Bos taurus TSC22D4 (TSC22 domain family member 4) [E1BFH5]

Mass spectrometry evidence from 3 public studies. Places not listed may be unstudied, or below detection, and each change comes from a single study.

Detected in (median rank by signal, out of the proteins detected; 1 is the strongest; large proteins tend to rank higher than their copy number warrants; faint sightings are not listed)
granulosa cells	no. 1800 of 4100 (1 study)
testis	no. 2400 of 4400 (1 study)

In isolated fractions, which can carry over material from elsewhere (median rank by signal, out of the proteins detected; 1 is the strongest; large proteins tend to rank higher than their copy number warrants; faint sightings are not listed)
rod outer segments, membranes	no. 780 of 2900 (1 study)